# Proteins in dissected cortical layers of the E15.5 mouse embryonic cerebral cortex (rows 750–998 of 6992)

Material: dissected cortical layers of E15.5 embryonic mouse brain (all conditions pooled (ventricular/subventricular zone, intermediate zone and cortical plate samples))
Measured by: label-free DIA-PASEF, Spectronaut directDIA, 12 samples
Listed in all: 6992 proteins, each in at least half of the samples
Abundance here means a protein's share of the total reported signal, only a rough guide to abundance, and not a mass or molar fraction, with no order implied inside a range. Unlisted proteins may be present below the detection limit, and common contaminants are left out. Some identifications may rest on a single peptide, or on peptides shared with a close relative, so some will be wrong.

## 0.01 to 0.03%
Abce1, ATP-binding cassette sub-family E member 1
Acot1, Acyl-coenzyme A thioesterase 1
Actbl2, Beta-actin-like protein 2
Actl6b, Actin-like protein 6B
Adk, Adenosine kinase
Aifm1, Apoptosis-inducing factor 1, mitochondrial
Aimp1, Aminoacyl tRNA synthase complex-interacting multifunctional protein 1
Alcam, Activated leukocyte cell adhesion molecule
Aldh6a1, Methylmalonate-semialdehyde/malonate-semialdehyde dehydrogenase [acylating], mitochondrial
Alg2, Alpha-1,3/1,6-mannosyltransferase ALG2
Ap1g1, AP-1 complex subunit gamma-1
Ap2a1, AP-2 complex subunit alpha-1
Ap2a2, AP-2 complex subunit alpha-2
Arf5, ADP-ribosylation factor 5
Arglu1, Arginine and glutamate-rich protein 1
Arhgap35, Rho GTPase-activating protein 35
Arid1b, AT-rich interactive domain-containing protein 1B
Arpc2, Actin-related protein 2/3 complex subunit 2
Arpc5, Actin-related protein 2/3 complex subunit 5
Arpp19, cAMP-regulated phosphoprotein 19
Atad3a, ATPase family AAA domain-containing protein 3A
Atat1, Alpha-tubulin N-acetyltransferase 1
Atp6v0a1, V-type proton ATPase 116 kDa subunit a 1
Atxn2l, Ataxin-2-like protein
Baiap2, BAR/IMD domain-containing adapter protein 2
Bcat1, Branched-chain-amino-acid aminotransferase, cytosolic
Bcr, Breakpoint cluster region protein
Blmh, Bleomycin hydrolase
C1qbp, Complement component 1 Q subcomponent-binding protein, mitochondrial
Cadm4, Cell adhesion molecule 4
Cap1, Adenylyl cyclase-associated protein 1
Cat, Catalase
Cbx3, Cbx3 protein
Ccar1, Cell division cycle and apoptosis regulator protein 1
Ccar2, Cell cycle and apoptosis regulator protein 2
Ccdc12, Coiled-coil domain-containing protein 12
Cdc37, Hsp90 co-chaperone Cdc37
Cdh2, Cadherin-2
Cep170, Centrosomal protein of 170 kDa
Cfl2, Cofilin-2
Chd4, Chromodomain-helicase-DNA-binding protein 4
Ckap5, Cytoskeleton-associated protein 5
Clasp2, CLIP-associating protein 2
Cnn3, Calponin-3
Cnot10, CCR4-NOT transcription complex subunit 10
Copb1, Coatomer subunit beta
Coro1b, Coronin-1B
Cox5b, Cytochrome c oxidase subunit 5B, mitochondrial
Crip2, Cysteine-rich protein 2
Crkl, Crk-like protein
Csk, Tyrosine-protein kinase CSK
Cstf2, Cleavage stimulation factor subunit 2
Ctnna2, Catenin alpha-2
Ctnnd1, Catenin delta-1
Ctsd, Cathepsin D
Cyb5a, Cytochrome b5
Cyc1, Cytochrome c1, heme protein, mitochondrial
Cyfip1, Cytoplasmic FMR1-interacting protein 1
Cyria, CYFIP-related Rac1 interactor A
Cyrib, CYFIP-related Rac1 interactor B
Dcps, m7GpppX diphosphatase
Dctn3, Dynactin subunit 3
Ddx19a, ATP-dependent RNA helicase DDX19A
Dek, Protein DEK
Dis3l2, DIS3-like exonuclease 2
Dnaja2, DnaJ homolog subfamily A member 2
Dnm1l, Dynamin-1-like protein
Dnpep, Aspartyl aminopeptidase
Dpp3, Dipeptidyl peptidase 3
Dpy19l1, Protein C-mannosyl-transferase DPY19L1
Dpy30, Protein dpy-30 homolog
Drg1, Developmentally-regulated GTP-binding protein 1
Dut, Deoxyuridine 5'-triphosphate nucleotidohydrolase
Dync1li2, Cytoplasmic dynein 1 light intermediate chain 2
Echs1, Enoyl-CoA hydratase, mitochondrial
Edf1, Endothelial differentiation-related factor 1
Efnb1, Ephrin-B1
Eif1b, Eukaryotic translation initiation factor 1b
Eif2s2, Eukaryotic translation initiation factor 2 subunit 2
Eif2s3x, Eukaryotic translation initiation factor 2 subunit 3, X-linked
Eif3b, Eukaryotic translation initiation factor 3 subunit B
Eif3m, Eukaryotic translation initiation factor 3 subunit M
Eif4e, Eukaryotic translation initiation factor 4E
Eif4g2, Eukaryotic translation initiation factor 4 gamma 2
Eif5, Eukaryotic translation initiation factor 5
Elp1, Elongator complex protein 1
Elp3, Elongator complex protein 3
Enah, Protein enabled homolog
Eny2, Transcription and mRNA export factor ENY2
Epb41, Protein 4.1
Etf1, Eukaryotic peptide chain release factor subunit 1
Etfa, Electron transfer flavoprotein subunit alpha, mitochondrial
Fam162a, Protein FAM162A
Fdps, Farnesyl pyrophosphate synthase
Flnb, Filamin-B
Glod4, Glyoxalase domain-containing protein 4
Gnai3, Guanine nucleotide-binding protein G(i) subunit alpha-3
Gpm6b, Neuronal membrane glycoprotein M6-b
Gps1, COP9 signalosome complex subunit 1
Grb2, Growth factor receptor-bound protein 2
Gsk3b, Glycogen synthase kinase-3 beta
Gspt1, Eukaryotic peptide chain release factor GTP-binding subunit ERF3A
Gsto1, Glutathione S-transferase omega-1
Gstp1, Glutathione S-transferase P 1
H1f10, H1 histone family, member X
Hdac2, Histone deacetylase 2
Hdac5, Histone deacetylase
Hgs, Hepatocyte growth factor-regulated tyrosine kinase substrate
Hnrnpa0, Heterogeneous nuclear ribonucleoprotein A0
Hnrnpll, Heterogeneous nuclear ribonucleoprotein L-like
Hp1bp3, Heterochromatin protein 1-binding protein 3
Hsph1, Heat shock protein 105 kDa
Hyou1, Hypoxia up-regulated protein 1
Ide, Insulin-degrading enzyme
Ilf2, Interleukin enhancer-binding factor 2
Immt, MICOS complex subunit Mic60
Isg20l2, Interferon-stimulated 20 kDa exonuclease-like 2
Ivd, Isovaleryl-CoA dehydrogenase, mitochondrial
Jpt1, Jupiter microtubule associated homolog 1
Jpt2, Jupiter microtubule associated homolog 2
Kif14, Kinesin-like protein KIF14
Kif5b, Kinesin-1 heavy chain
Kpna4, Importin subunit alpha-3
Lbr, Delta(14)-sterol reductase LBR
Lin7c, Protein lin-7 homolog C
Lman2, Vesicular integral-membrane protein VIP36
Lrpprc, Leucine-rich PPR motif-containing protein, mitochondrial
Lrrc40, Leucine-rich repeat-containing protein 40
Luc7l2, Putative RNA-binding protein Luc7-like 2
Luc7l3, Luc7-like protein 3
Macf1, Microtubule-actin cross-linking factor 1
Map1s, Microtubule-associated protein 1S
Map2k6, Dual specificity mitogen-activated protein kinase kinase 6
Map4, Microtubule-associated protein 4
Map4k5, Mitogen-activated protein kinase kinase kinase kinase 5
Mapk1ip1l, MAPK-interacting and spindle-stabilizing protein-like
Mat2a, S-adenosylmethionine synthase isoform type-2
Mcm2, DNA replication licensing factor MCM2
Mcm6, DNA replication licensing factor MCM6
Msh2, DNA mismatch repair protein Msh2
Mta2, Metastasis-associated protein MTA2
Mtpn, Myotrophin
Myef2, Myelin expression factor 2
Myl12a, Myosin, light chain 12A, regulatory, non-sarcomeric
Nans, N-acetylneuraminate-9-phosphate synthase
Napa, Alpha-soluble NSF attachment protein
Nars1, Asparagine--tRNA ligase, cytoplasmic
Naxd, ATP-dependent (S)-NAD(P)H-hydrate dehydratase
Naxe, NAD(P)H-hydrate epimerase
Ndrg2, Protein NDRG2
Ndrg3, Protein NDRG3
Ndufa9, NADH dehydrogenase [ubiquinone] 1 alpha subcomplex subunit 9, mitochondrial
Ndufb10, NADH dehydrogenase [ubiquinone] 1 beta subcomplex subunit 10
Ndufc2, NADH dehydrogenase [ubiquinone] 1 subunit C2
Ndufv1, NADH dehydrogenase [ubiquinone] flavoprotein 1, mitochondrial
Nes, Nestin
Nif3l1, NIF3-like protein 1
Nsf, Vesicle-fusing ATPase
Otub1, Ubiquitin thioesterase OTUB1
Pak1, Non-specific serine/threonine protein kinase
Pcnp, PEST proteolytic signal-containing nuclear protein
Pdap1, 28 kDa heat- and acid-stable phosphoprotein
Pdhb, Pyruvate dehydrogenase E1 component subunit beta, mitochondrial
Pea15, Astrocytic phosphoprotein PEA-15
Pfkm, ATP-dependent 6-phosphofructokinase, muscle type
Pfn2, Profilin-2
Phf5a, PHD finger-like domain-containing protein 5A
Plxna2, Plexin-A2
Pnp, Purine nucleoside phosphorylase
Ppm1g, Protein phosphatase 1G
Ppme1, Protein phosphatase methylesterase 1
Ppp2r5d, Serine/threonine-protein phosphatase 2A 56 kDa regulatory subunit
Ppp3ca, Protein phosphatase 3 catalytic subunit alpha
Ppp3cb, Serine/threonine-protein phosphatase 2B catalytic subunit beta isoform
Ppp3r1, Calcineurin subunit B type 1
Prdx5, Peroxiredoxin-5, mitochondrial
Prex1, Phosphatidylinositol 3,4,5-trisphosphate-dependent Rac exchanger 1 protein
Prkacb, cAMP-dependent protein kinase catalytic subunit beta
Prpf8, Pre-mRNA-processing-splicing factor 8
Psmb3, Proteasome subunit beta type-3
Psmc5, 26S proteasome regulatory subunit 8
Psmd12, 26S proteasome non-ATPase regulatory subunit 12
Psmd5, 26S proteasome non-ATPase regulatory subunit 5
Psmd8, 26S proteasome non-ATPase regulatory subunit 8
Psmd9, 26S proteasome non-ATPase regulatory subunit 9
Psme3, Proteasome activator complex subunit 3
Ptpa, Serine/threonine-protein phosphatase 2A activator
Rab18, Ras-related protein Rab-18
Rab1b, Ras-related protein Rab-1B
Rab2a, Ras-related protein Rab-2A
Rab35, Ras-related protein Rab-35
Rap1gds1, Rap1 GTPase-GDP dissociation stimulator 1
Rbm12, RNA-binding protein 12
Rbm14, RNA-binding protein 14
Rbm8a, RNA-binding protein 8A
Rcn2, Reticulocalbin-2
Rpl10, Large ribosomal subunit protein uL16
Rpl14, Large ribosomal subunit protein eL14
Rpl30, Large ribosomal subunit protein eL30
Rpl34, Large ribosomal subunit protein eL34
Rpl36, Large ribosomal subunit protein eL36
Rps15, Small ribosomal subunit protein uS19
Rps23, Small ribosomal subunit protein uS12
Safb, Scaffold attachment factor B1
Scp2, Sterol carrier protein 2
Sec11a, Signal peptidase complex catalytic subunit SEC11A
Sec61g, Protein transport protein Sec61 subunit gamma
Sepsecs, O-phosphoseryl-tRNA(Sec) selenium transferase
Septin9, Septin-9
Slc25a12, Electrogenic aspartate/glutamate antiporter SLC25A12, mitochondrial
Smarca4, SWI/SNF-related matrix-associated actin-dependent regulator of chromatin subfamily A member 4
Snd1, Staphylococcal nuclease domain-containing protein 1
Snrnp200, U5 small nuclear ribonucleoprotein 200 kDa helicase
Snrpe, Small nuclear ribonucleoprotein E
Snx12, Sorting nexin-12
Spcs2, Signal peptidase complex subunit 2
Ssr1, Translocon-associated protein subunit alpha
Strn4, Striatin-4
Stt3a, Dolichyl-diphosphooligosaccharide--protein glycosyltransferase subunit STT3A
Sugt1, Protein SGT1 homolog
Tars1, Threonine--tRNA ligase 1, cytoplasmic
Tbcb, Tubulin-folding cofactor B
Tcerg1, Transcription elongation regulator 1
Tial1, Nucleolysin TIAR
Tmem35a, Novel acetylcholine receptor chaperone
Tnpo1, Transportin-1
Tp53bp1, TP53-binding protein 1
Tpm4, Tropomyosin alpha-4 chain
Trappc3, Trafficking protein particle complex subunit 3
Trim2, Tripartite motif-containing protein 2
Trmt112, Multifunctional methyltransferase subunit TRM112-like protein
Tsg101, Tumor susceptibility gene 101 protein
Tsn, Translin
Tsr1, Pre-rRNA-processing protein TSR1 homolog
Tubb4a, Tubulin beta-4A chain
Twf1, Twinfilin-1
U2surp, U2 snRNP-associated SURP motif-containing protein
Ube2m, NEDD8-conjugating enzyme Ubc12
Ubfd1, Ubiquitin domain-containing protein UBFD1
Ubqln1, Ubiquilin-1
Uchl3, Ubiquitin carboxyl-terminal hydrolase isozyme L3
Ufd1, Ubiquitin recognition factor in ER-associated degradation protein 1
Uggt1, UDP-glucose:glycoprotein glucosyltransferase 1
Uqcrb, Cytochrome b-c1 complex subunit 7
Usp9x, Ubiquitin carboxyl-terminal hydrolase 9X
Vps35, Vacuolar protein sorting-associated protein 35
Vrk1, Serine/threonine-protein kinase VRK1
Wdr77, Methylosome protein WDR77
Yars1, Tyrosine--tRNA ligase, cytoplasmic